**Danio rerio nansb, N-acetylneuraminate-9-phosphate synthase**

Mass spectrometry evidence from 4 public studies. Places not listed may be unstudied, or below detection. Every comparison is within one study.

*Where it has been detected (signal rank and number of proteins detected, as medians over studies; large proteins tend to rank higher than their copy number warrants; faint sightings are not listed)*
- sperm  no. 1300 of 4700 (1 study)
- gastrointestinal tract  no. 900 of 1700 (1 study)
- embryo  no. 3400 of 7700 (1 study)
- larval trunk  no. 3900 of 5700 (1 study)